**Snrpc – U1 small nuclear ribonucleoprotein C in Mus musculus (entries 1 to 153 of 307)**

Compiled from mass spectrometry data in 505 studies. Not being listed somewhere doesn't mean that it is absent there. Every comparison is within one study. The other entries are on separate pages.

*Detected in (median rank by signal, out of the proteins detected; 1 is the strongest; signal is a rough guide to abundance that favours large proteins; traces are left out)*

pancreatic cancer organoids: #280 of 5100 (1 study)
hepatoma cells: #530 of 8600 (1 study)
cortical GFP-negative cells: #400 of 3900 (2 studies, 330 to 470)
primary neurons: #640 of 9200 (1 study)
lung adenocarcinoma cells: #610 of 5500 (1 study)
Hepa 1-6 cells: #650 of 6100 (2 studies, 170 to 1100)
small cell lung cancer cells: #650 of 5700 (1 study)
pancreatic cancer cells: #730 of 7100 (1 study)
GT1-7 cells: #660 of 4200 (1 study)
Th2 cells: #920 of 7200 (2 studies, 620 to 1200)
fetal liver HSPCs: #680 of 3800 (1 study)
macrophages: #840 of 5500 (2 studies, 640 to 1000)
renal proximal tubule cells: #510 of 2000 (1 study)
hematopoietic stem cells: #850 of 5100 (2 studies, 670 to 1000)
Renca cells: #380 of 920 (1 study)
retinal progenitor cells: #890 of 4700 (1 study)
round spermatids: #1000 of 6100 (2 studies, 520 to 1500)
hematopoietic progenitor cells: #1000 of 6600 (1 study)
Neuro-2a cells: #1100 of 6900 (3 studies, 440 to 1700)
peritoneal macrophages: #1100 of 6800 (1 study)
CD8+ T cells: #1100 of 6600 (13 studies, middle half 910 to 1800)
mIMCD-3 cells: #950 of 5100 (2 studies, 920 to 990)
calvarial osteoblasts: #940 of 4800 (1 study)
BV-2 cells: #1100 of 6100 (4 studies, 890 to 1200)
Hoxb8-derived macrophages: #970 of 5100 (2 studies, 950 to 980)
thymus: #1200 of 7800 (3 studies, 950 to 2100)
pancreatic epithelial cells: #1000 of 5400 (1 study)
kidney medullary cells: #900 of 4200 (1 study)
pluripotent stem cells: #1200 of 7000 (1 study)
spleen T cells: #830 of 3300 (1 study)
neural stem cells: #920 of 4000 (3 studies, 650 to 1500)
intestine: #1300 of 7800 (2 studies, 1100 to 1500)
ovary: #1200 of 6900 (2 studies, 920 to 1500)
MutuDC cells: #1200 of 6400 (1 study)
neuroblastoma tumor: #1400 of 8200 (2 studies, 1000 to 1700)
neocortex: #1100 of 5100 (1 study)
blood progenitor cells: #1400 of 8300 (1 study)
preMegE bone marrow progenitors: #1000 of 4200 (1 study)
primary myoblasts: #1100 of 5000 (2 studies, 910 to 1300)
intestinal epithelial cells: #1300 of 7300 (1 study)
preCFU-E bone marrow progenitors: #1000 of 4400 (1 study)
cardiac outflow tract: #1200 of 6200 (1 study)
marginal zone B cells: #1100 of 4900 (1 study)
splenic marginal zone B cells: #1100 of 4900 (1 study)
embryonic stem cells: #1100 of 4900 (24 studies, middle half 940 to 1500)
Hoxb8 progenitor cells: #1100 of 4800 (1 study)
NCU10K cells: #990 of 3600 (1 study)
rod photoreceptors: #540 of 1100 (1 study)
cortical neurons: #1300 of 6000 (5 studies, 900 to 2500)
splenic red pulp macrophages: #1300 of 6400 (1 study)
mammary tumor cells: #900 of 2800 (2 studies, 760 to 1000)
dentate gyrus granule cell layer: #1000 of 3700 (1 study)
B cells: #1200 of 4700 (2 studies, 1100 to 1300)
AML cells: #1300 of 5600 (1 study)
leukemia stem cells: #1400 of 6100 (2 studies, 1200 to 1600)
naive CD4+ T cells: #1000 of 3100 (1 study)
LSK hematopoietic stem and progenitor cells: #720 of 1500 (1 study)
bone marrow stromal cells: #530 of 800 (1 study)
neural progenitor cells: #1300 of 4600 (2 studies)
head: #1500 of 5800 (1 study)
cerebellum: #1500 of 6000 (7 studies, 560 to 2700)
bone marrow monocytes: #1300 of 4100 (1 study)
cultured microglia: #1600 of 7000 (1 study)
bone marrow neutrophils: #1200 of 3700 (2 studies, 670 to 1700)
skin: #1500 of 5500 (2 studies, 920 to 2000)
CGR8 cells: #1500 of 6000 (1 study)
immortalized bone marrow-derived macrophages: #1300 of 4300 (4 studies, 450 to 2300)
CD4+ T cells: #1600 of 6600 (8 studies, middle half 770 to 2000)
femur: #1200 of 3700 (2 studies, 660 to 1800)
RAW264.7 cells: #1500 of 5300 (3 studies, 1100 to 2300)
γδT17 cells: #1600 of 6100 (1 study)
Ba/F3 cells: #1400 of 4900 (3 studies, 960 to 1900)
spleen: #1700 of 6600 (11 studies, middle half 1100 to 2600)
somites: #1800 of 7500 (1 study)
retina: #1400 of 4500 (9 studies, middle half 1100 to 2700)
AML12 cells: #1400 of 4100 (3 studies, 940 to 1500)
microglia: #1700 of 6100 (8 studies, middle half 960 to 2300)
spermatocytes: #1800 of 7000 (1 study)
prostate: #1200 of 3100 (2 studies, 970 to 1400)
spinal cord stem cell cultures: #1500 of 4900 (1 study)
hepatocytes: #1600 of 5300 (4 studies, 1300 to 3700)
testis: #1700 of 5900 (7 studies, 1000 to 2500)
embryonic fibroblasts: #1700 of 5900 (24 studies, middle half 1100 to 2500)
cytotoxic T cells: #1800 of 6600 (5 studies, 1400 to 2200)
gastruloids: #1600 of 5000 (1 study)
anterior presomitic mesoderm: #2000 of 7500 (1 study)
spermatogonia: #1800 of 5900 (2 studies, 1600 to 2000)
skin fibroblasts: #1700 of 5400 (1 study)
skeletal muscle: #1800 of 5600 (4 studies, 1500 to 2100)
large intestine: #2000 of 7300 (1 study)
3T3-L1 adipocytes: #1300 of 3000 (1 study)
Pfa1 embryonic fibroblasts: #1200 of 2800 (1 study)
IMG microglial cells: #2100 of 7700 (2 studies, 1700 to 2500)
CLU177 cells: #1500 of 4100 (1 study)
peritoneal exudate cells: #1700 of 4700 (1 study)
bone marrow pro/pre-B cells: #1600 of 4200 (1 study)
jejunum: #2000 of 6700 (2 studies, 1900 to 2100)
intestinal organoids: #1600 of 4600 (3 studies, 1200 to 1900)
astrocytes: #2000 of 6800 (2 studies, 1400 to 2600)
brain endothelial cells: #1700 of 4900 (4 studies, 850 to 2400)
cerebral microvessels: #1200 of 2300 (1 study)
fibroblasts: #2000 of 6400 (2 studies, 1100 to 2800)
glomerulus: #2000 of 6300 (3 studies, 1500 to 3000)
pulmonary artery smooth muscle cells: #1200 of 2200 (1 study)
muscle stem cells: #1900 of 5900 (2 studies)
embryo: #1800 of 5400 (2 studies, 1600 to 2000)
spleen B cells: #1900 of 5900 (2 studies, 1100 to 2800)
colon epithelium (Mus musculus with Citrobacter rodentium): #2000 of 6300 (1 study)
colon: #1600 of 3900 (7 studies, 930 to 2800)
T cells: #2000 of 6100 (3 studies, 660 to 2100)
hippocampal CA pyramidal cell layer: #1600 of 3800 (1 study)
pancreatic islets: #2200 of 7200 (4 studies, 1300 to 5400)
Y1 cells: #1500 of 3400 (1 study)
blood myeloid cells: #2000 of 6000 (1 study)
iKras PDAC cells: #1800 of 5100 (1 study)
pancreas: #2200 of 7400 (2 studies, 2100 to 2300)
posterior presomitic mesoderm: #2200 of 7400 (1 study)
RAW264.7 cells (Mus musculus with Streptococcus suis): #1400 of 2800 (1 study)
liver sinusoidal endothelial cells: #2100 of 6500 (1 study)
embryonic cerebral cortex: #2100 of 6200 (2 studies, 1600 to 2600)
stomach: #2300 of 7700 (3 studies, 1800 to 4000)
spinal cord macrophages: #2400 of 8400 (1 study)
NIH-3T3 cells: #1900 of 4900 (7 studies, 780 to 3700)
forearm bone: #2200 of 6400 (1 study)
lung: #2200 of 6000 (14 studies, middle half 1600 to 3100)
hippocampal neurons: #2500 of 8000 (1 study)
muscle satellite cells: #1500 of 2700 (1 study)
cecum: #1800 of 4200 (1 study)
MPC3 cells: #1400 of 2500 (1 study)
blood basophils: #1800 of 3700 (1 study)
LLC cells: #2200 of 5500 (1 study)
bEnd.3 cells: #2200 of 5300 (2 studies, 1300 to 3100)
cortex: #2200 of 5400 (2 studies, 1600 to 2800)
B16 cells: #2200 of 5600 (1 study)
Hoxb8-derived neutrophils: #1900 of 3900 (1 study)
spinal cord neural stem cells: #2200 of 5400 (1 study)
lymph node T cells: #2500 of 7000 (1 study)
muscle-tendon junction: #1800 of 3400 (1 study)
pelvis: #2400 of 6100 (1 study)
MIN6 cells: #2300 of 5600 (2 studies, 1100 to 3600)
lung neutrophils: #1900 of 3800 (1 study)
colon epithelial cells: #2100 of 4700 (5 studies, 1700 to 5000)
C2C12 myotubes: #1900 of 3800 (3 studies, 880 to 2500)
J774A.1 cells: #2400 of 5900 (1 study)
forepaw: #1800 of 3500 (1 study)
lineage-negative bone marrow cells: #2000 of 4000 (1 study)
reprogrammed hepatocytes: #1900 of 3800 (1 study)
cerebral cortex: #2600 of 6600 (9 studies, middle half 2100 to 4100)
activated B cells: #2800 of 7800 (2 studies, 2100 to 3500)
abscess interface (Mus musculus with Staphylococcus aureus): #1500 of 2200 (1 study)
brain: #2500 of 6000 (22 studies, middle half 2100 to 3600)
Pfa1 cells: #2000 of 4100 (1 study)
lens: #1800 of 3100 (2 studies, 1700 to 1900)